## Wdfy3, WD repeat and FYVE domain-containing protein 3 in Mus musculus

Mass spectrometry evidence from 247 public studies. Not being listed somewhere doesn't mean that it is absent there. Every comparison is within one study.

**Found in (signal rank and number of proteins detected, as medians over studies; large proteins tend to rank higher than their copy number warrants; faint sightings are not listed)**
- thalamus	#520 of 8800 (1 study)
- hippocampal CA pyramidal cell layer	#430 of 3800 (1 study)
- circle of Willis	#560 of 4000 (1 study)
- embryo head	#840 of 7400 (1 study)
- cortical GFP-negative cells	#780 of 3900 (2 studies, 710 to 850)
- cortical neurons (Mus musculus with West Nile virus)	#1100 of 4800 (1 study)
- forebrain	#1400 of 7600 (1 study)
- glomeruli	#1700 of 9700 (1 study)
- prefrontal cortex	#1300 of 5600 (4 studies, 460 to 1600)
- alveolar macrophages	#1200 of 4000 (1 study)
- brain	#1600 of 5800 (33 studies, middle half 890 to 2500)
- preosteoclasts	#1600 of 5600 (1 study)
- MutuDC cells	#1800 of 6400 (1 study)
- subcutaneous adipose tissue	#2200 of 8700 (1 study)
- hippocampal neurons	#2100 of 8000 (1 study)
- primary neurons	#2300 of 9200 (1 study)
- midbrain	#1700 of 5100 (1 study)
- liver sinusoidal endothelial cells	#2000 of 6500 (1 study)
- visceral adipose tissue	#2300 of 8700 (1 study)
- podocytes	#1900 of 5500 (2 studies, 1300 to 2400)
- liver endothelial cells	#1700 of 4100 (1 study)
- striatum	#2000 of 5700 (7 studies, 460 to 3100)
- bEnd.3 cells	#2000 of 5300 (2 studies, 1900 to 2100)
- spinal cord stem cell cultures	#2000 of 4900 (1 study)
- medial prefrontal cortex	#1400 of 2400 (1 study)
- nucleus accumbens	#2100 of 5400 (1 study)
- hippocampus	#2000 of 4800 (29 studies, middle half 1400 to 2400)
- dorsal root ganglion	#2600 of 8800 (2 studies, 2300 to 3000)
- cortical neurons	#2200 of 5500 (7 studies, 640 to 3500)
- cortical astrocytes	#2500 of 6500 (1 study)
- brown adipose tissue	#2400 of 6100 (3 studies, 1000 to 3100)
- Hepa 1-6 cells	#2700 of 7800 (1 study)
- cerebral cortex	#2500 of 6500 (10 studies, middle half 1000 to 2900)
- kidney glomerulus	#2900 of 8800 (1 study)
- lung adenocarcinoma cells	#2300 of 5500 (1 study)
- hypothalamus	#2500 of 6300 (5 studies, 2200 to 2600)
- C2C12 myotubes	#1900 of 3600 (1 study)
- lung fibroblasts	#2700 of 7100 (1 study)
- neocortex	#2300 of 5100 (1 study)
- corpus callosum	#2400 of 5100 (2 studies, 1700 to 3000)
- sciatic nerve	#2800 of 7000 (3 studies, 1600 to 4400)
- spinal cord	#2400 of 5300 (2 studies, 2200 to 2700)
- intestinal crypts	#2100 of 4100 (1 study)
- dentate gyrus	#2300 of 4700 (1 study)
- microglia	#2700 of 6700 (4 studies, 1700 to 5300)
- MH22a cells	#2700 of 6300 (1 study)
- NSC-34 cells	#2700 of 6300 (1 study)
- brain endothelial cells	#2700 of 6400 (2 studies, 1000 to 4400)
- cultured hippocampal neurons	#2300 of 4400 (1 study)
- retina	#2700 of 5800 (5 studies, 2300 to 4400)
- olfactory bulb	#2500 of 5200 (2 studies, 2200 to 2800)
- bone marrow-derived macrophages	#2800 of 6300 (6 studies, 830 to 3800)
- kidney tubules	#2800 of 6100 (2 studies, 2700 to 2800)
- MIN6 cells	#3300 of 8300 (1 study)
- pancreatic islets	#3300 of 8500 (2 studies, 1400 to 5300)
- cerebellum	#3000 of 6600 (5 studies, 2900 to 4100)
- ventral tegmental area	#2100 of 3200 (1 study)
- kidney	#2800 of 5800 (17 studies, middle half 2200 to 3300)
- somites	#3200 of 7500 (1 study)
- liver	#3100 of 6800 (17 studies, middle half 2200 to 4000)
- frontal cortex	#2800 of 5400 (2 studies, 2700 to 2800)
- glomerular endothelial cells	#2400 of 4000 (1 study)
- mixed forebrain culture	#2200 of 3300 (1 study)
- right ventricle	#2800 of 5100 (1 study)
- glomerulus	#2800 of 5100 (4 studies, 2500 to 4300)
- anterior presomitic mesoderm	#3400 of 7500 (1 study)
- B16-F10 cells	#3500 of 7400 (1 study)
- cortex	#2600 of 4200 (1 study)
- N9 microglia	#3200 of 6300 (1 study)
- lung	#3300 of 6500 (10 studies, middle half 2900 to 4000)
- quadriceps muscle	#2600 of 4000 (1 study)
- fibroblasts	#3800 of 7900 (1 study)
- muscle stem cells	#3600 of 6900 (1 study)
- spleen	#3700 of 7400 (6 studies, 1900 to 5700)
- posterior presomitic mesoderm	#3700 of 7400 (1 study)
- mIMCD3 cells	#3200 of 5500 (1 study)
- testis	#4300 of 9600 (2 studies, 3800 to 4900)
- mast cells	#3600 of 6600 (1 study)
- lung neutrophils	#2900 of 4200 (1 study)
- left atrium	#3300 of 5500 (1 study)
- embryonic cerebral cortex	#3600 of 6200 (2 studies, 3500 to 3600)
- thoracic aorta	#4000 of 7900 (1 study)
- immortalized bone marrow-derived macrophages	#3000 of 4400 (1 study)
- spermatogonia	#3900 of 7300 (1 study)
- C2C12 cells	#3600 of 6100 (2 studies, 3300 to 3900)
- cardiac outflow tract	#3700 of 6200 (1 study)
- IMG microglial cells	#4100 of 7700 (2 studies, 3800 to 4500)
- spinal cord macrophages	#4300 of 8400 (1 study)
- BV-2 cells	#4000 of 7100 (2 studies, 3000 to 5100)
- primary myoblasts	#3800 of 6000 (1 study)
- splenic red pulp macrophages	#4000 of 6400 (1 study)
- right atrium	#3700 of 5500 (1 study)
- blood myeloid cells	#3900 of 6000 (1 study)
- bone marrow	#4500 of 7600 (2 studies, 3600 to 5300)
- BMA3.1A7 cells	#3900 of 5500 (1 study)
- tenocytes	#4100 of 6200 (1 study)
- stomach	#4600 of 7700 (3 studies, 4500 to 5800)
- embryonic fibroblasts	#4600 of 7300 (8 studies, middle half 3300 to 4800)
- bone marrow inflammatory monocytes	#4400 of 6700 (1 study)
- gonadal white adipocytes	#4900 of 7600 (1 study)
- cultured microglia	#4700 of 7000 (1 study)
- blood progenitor cells	#5400 of 8300 (1 study)
- colon epithelial cells	#5300 of 7700 (1 study)

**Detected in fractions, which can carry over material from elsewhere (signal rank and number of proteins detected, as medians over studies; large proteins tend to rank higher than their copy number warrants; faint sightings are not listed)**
- cerebral cortex, synaptoneurosomes	#540 of 8600 (1 study)
- dermal microvascular endothelial cells, extracellular vesicles	#400 of 3300 (1 study)
- brain and spinal cord, myelin	#470 of 4400 (1 study)
- retina, membranes	#880 of 4200 (1 study)
- brain, membranes	#930 of 4300 (2 studies, 630 to 1200)
- hippocampus, synaptosomes	#1200 of 4800 (1 study)
- brain, synaptoneurosomes	#1100 of 4300 (1 study)
- striatum, synaptosomes	#1800 of 7800 (1 study)
- cerebral cortex, synaptosomes	#1700 of 6400 (2 studies, 1200 to 2100)
- bone marrow, cytoplasm	#2200 of 7300 (1 study)

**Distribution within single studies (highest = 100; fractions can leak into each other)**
- brain 100, kidney 61, liver 48
- brain 100, spleen 61, kidney 57, bone marrow 46, down to large intestine 21
- dorsal spinal cord 100, sciatic nerve 68, dorsal root ganglion 64, paw skin 28
- fractions of neural stem cells: whole 100, cytosol 82, nucleus 43

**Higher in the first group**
- Compound 27 Elovl1 inhibitor (5 days) vs vehicle, in cytoplasmic fraction of bone marrow cells from INR leukemic mice co-cultured with bone marrow endothelial cells: 1.6-fold (n=3)
- Compound 27 Elovl1 inhibitor (7 days) vs vehicle, in membrane fraction of bone marrow cells from INR leukemic mice co-cultured with bone marrow endothelial cells: 2.3-fold (n=3)
- day 4 neutrophils vs day 0 progenitors, control cells, in neutrophils differentiated from mouse Hoxb8 cells for 4 days vs mouse Hoxb8 cell-derived progenitors, before differentiation: quantified only in d4 control (n=3)
- Pam3CSK4 (100 ng/mL, 6 h) vs untreated, in immortalized bone-marrow-derived macrophages from mice: 2.3-fold (n=3)
- Pam3CSK4 priming then transfected Kdo2-lipid A vs untreated, in immortalized bone-marrow-derived macrophages from mice: 1.8-fold (n=3)
- Pam3CSK4 priming then transfected lipid IVa vs untreated, in immortalized bone-marrow-derived macrophages from mice: 2-fold (n=3)
- LPS (24 h) vs untreated, in MARCKS knockout cells, in immortalized mouse macrophages with CRISPR MARCKS knockout: 2.1-fold (n=3)
- ethanol vs untreated, in wild-type cells, in mouse kidney medullary (KM) cells: quantified only in WT EtOH (n=3)
- beta-cell Vps41 knockout vs floxed control, in pancreatic islets of female mice: 1.9-fold (n=3)
- round spermatids vs late diplotene spermatocytes, in sorted male germ cells from mouse testis: 17-fold (n=3)

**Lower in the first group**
- wild-type C. rodentium-attached cells (6 dpi) vs uninfected, in EpCAM+ colonic epithelial cells sorted from distal colon of C57BL/6 mice: 1.3-fold (n=3)
- CYLD-deficient vs wild-type, day 3 of reprogramming, in mouse embryonic fibroblasts and early iPSC colonies during reprogramming with Yamanaka factors: 1.5-fold (n=3)
- CYLD-deficient vs wild-type, day 4 of reprogramming, in mouse embryonic fibroblasts and early iPSC colonies during reprogramming with Yamanaka factors: 1.7-fold (n=3)
- low arginine vs normal arginine medium, both with GCN2iB, in mouse MBEC4 brain microvascular endothelial cells: 1.5-fold (n=3)
- osmotic stress (sucrose 450 mosm/L, 24 h) vs control medium, both mock transfected, in mouse embryonic fibroblast (MEF) cells: 2.9-fold (n=5)

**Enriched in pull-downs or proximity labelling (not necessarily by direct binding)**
- Anxa1-Cre APEX2 pull-down vs Cre-negative control, Lrrk2 G2019S vehicle, in streptavidin pull-downs of APEX2-biotinylated proteins from the striatum of adult mice with Anxa1-Cre-targeted dopamine axons: 7-fold (n=3)

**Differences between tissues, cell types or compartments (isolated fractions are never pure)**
- isolated brain endothelial cells vs full brain tissue, in Mus musculus: 2.7-fold lower (n=4)
- cerebellum vs hippocampus, males, in Mus musculus synaptic membranes: 1.7-fold lower (n=4)
- dorsal spinal cord vs dorsal root ganglia, in Mus musculus: 1.6-fold higher (n=6)
- kidney vs brain, in Mus musculus: 1.7-fold lower (n=2)
- liver vs brain, in Mus musculus: 2.1-fold lower (n=2)
- liver vs brain, in Mus musculus: 1.6-fold lower (n=2)
- nucleus vs whole cell input, in mouse neural stem cells: 2.3-fold lower (n=4)
- nucleus vs cytosol, in mouse neural stem cells: 1.8-fold lower (n=4)

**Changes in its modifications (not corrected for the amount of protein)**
- S1011 phosphorylation (Q6VNB8): human ULK1 re-expression vs vector control, both starved in HBSS, in ULK1/ULK2 double knockout mouse embryonic fibroblasts: 6.9-fold higher (n=5)
- S2277 phosphorylation (Q6VNB8): TrkC D240A;D242A knock-in vs wild type, in cortex of 4-6 week-old mice: 1.3-fold higher (n=4)
- S2416 phosphorylation (Q6VNB8): high KCl (56 mM, 5 min) vs low KCl (5.6 mM, 5 min), in cultured hippocampal neurons from mouse embryos (DIV21): 2-fold higher (n=4)
- S2474 phosphorylation (Q6VNB8): 32 °C vs 37 °C, both in 350 mOsm/l medium, in quiescent primary lung fibroblasts from mice, grown to confluence in culture: 1.3-fold higher (n=2)
- S2496 phosphorylation (Q6VNB8): 32 °C vs 37 °C, both in 350 mOsm/l medium, in quiescent primary lung fibroblasts from mice, grown to confluence in culture: 1.8-fold higher (n=2)
- S3284 phosphorylation (Q6VNB8): TrkC D240A;D242A knock-in vs wild type, in cortex of 4-6 week-old mice: 1.7-fold lower (n=4)
- S3288 phosphorylation (Q6VNB8): pilocarpine-induced status epilepticus vs mock treatment, both 4 h after, diazepam given to both, in hippocampus of adult male C57BL/6N mice: 1.8-fold lower (n=4)
- S3317 phosphorylation (Q6VNB8): HBSS starvation (1 h) vs fed DMEM, in ULK1-re-expressing cells, in ULK1/ULK2 double knockout mouse embryonic fibroblasts: 1.5-fold lower (n=5)
- S3321 phosphorylation (Q6VNB8): high KCl (56 mM, 5 min) vs low KCl (5.6 mM, 5 min), in cultured hippocampal neurons from mouse embryos (DIV21): 1.5-fold higher (n=4)
- S984 phosphorylation (Q6VNB8): human ULK1 re-expression vs vector control, both starved in HBSS, in ULK1/ULK2 double knockout mouse embryonic fibroblasts: 8.8-fold higher (n=5)
- T818 phosphorylation (Q6VNB8): HBSS starvation (1 h) vs fed DMEM, in ULK1-re-expressing cells, in ULK1/ULK2 double knockout mouse embryonic fibroblasts: 2-fold higher (n=5)
- Y1944 phosphotyrosine (Q6VNB8): Fgfr2 lacking exon 18 vs full-length Fgfr2, in mouse NMuMG mammary epithelial cells stably expressing the indicated construct: 2-fold higher (n=3)